Title: Mouse spleen metabolites after 10 Gy gamma irradiation versus no irradiation, saline-infused mice

Mice given saline infusions were either unirradiated or received 10 Gy of caesium-137 gamma radiation as two fractions three hours apart. Spleens were removed four days later and their polar metabolites measured by LC-MS. At this dose radiosensitive lymphocytes and haematopoietic progenitors are largely killed.

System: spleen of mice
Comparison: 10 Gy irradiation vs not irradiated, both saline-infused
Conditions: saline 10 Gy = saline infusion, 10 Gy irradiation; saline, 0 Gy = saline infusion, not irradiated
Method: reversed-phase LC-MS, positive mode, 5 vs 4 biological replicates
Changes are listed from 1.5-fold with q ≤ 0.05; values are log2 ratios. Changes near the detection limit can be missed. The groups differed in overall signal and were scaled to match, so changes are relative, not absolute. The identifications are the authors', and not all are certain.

Of 100 compounds tested, 18 were higher and 17 lower in “saline 10 Gy” than in “saline, 0 Gy”.

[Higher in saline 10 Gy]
name	log2_ratio
Kynurenine	+1.5
gamma-Glutamylalanine	+1.2
Indole	+1.1
Cystine	+1.1
Phenylalanine	+1.0
Histidine	+1.0
Tryptophan	+1.0
Allantoic acid	+0.9
Isoleucine	+0.9
Cysteine	+0.9
CAR 10:0;OH	+0.8
CAR 14:0;OH	+0.8
Lysine	+0.8
Indolepyruvic acid	+0.7
Putrescine	+0.7
Indole-3-acetic acid	+0.7
Serine	+0.6
Arginine	+0.6

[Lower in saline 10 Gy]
molecule	log2_ratio
Cytosine	-2.6
Dimethylglycine	-2.3
Cytidine	-1.9
CAR 4:0	-1.9
Aspartic acid	-1.8
Glutamic acid	-1.7
Carnitine	-1.6
Acetylcholine	-1.4
CAR 6:0	-1.4
5'-Methylthioadenosine	-1.3
Phosphoserine	-1.0
CAR 8:0	-1.0
CAR 2:0	-1.0
Adenine	-0.9
AMP	-0.9
Hypoxanthine	-0.9
trans-4-Hydroxyproline	-0.8

Kynurenine shows the largest rise, together with tryptophan, indole and indole-3-acetic acid, pointing to altered tryptophan handling. The acylcarnitines CAR 2:0 to CAR 8:0, free carnitine, cytosine, cytidine and dimethylglycine decline. Part of the shift probably reflects depletion of splenic lymphocytes.